Title: Aconitate hydratase, mitochondrial (HEL-S-284), Homo sapiens [A0A0K0K1H7]

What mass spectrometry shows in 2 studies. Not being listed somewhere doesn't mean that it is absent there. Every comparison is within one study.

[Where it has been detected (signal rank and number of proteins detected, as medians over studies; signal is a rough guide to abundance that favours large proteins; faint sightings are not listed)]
* gingival fibroblasts (Homo sapiens with Human alphaherpesvirus 1) [#1000 of 5200 (1 study)]

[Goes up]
* HSV-1 infection 48 h vs 0 h — human gingival fibroblasts cultured in vitro — 1.6-fold (n=3)
* HSV-1 infection 72 h vs 0 h — human gingival fibroblasts cultured in vitro — 1.6-fold (n=3)
* day 12 of hepatogenic differentiation vs day 0 undifferentiated — human induced pluripotent stem cells undergoing hepatogenic differentiation — 1.8-fold (n=4)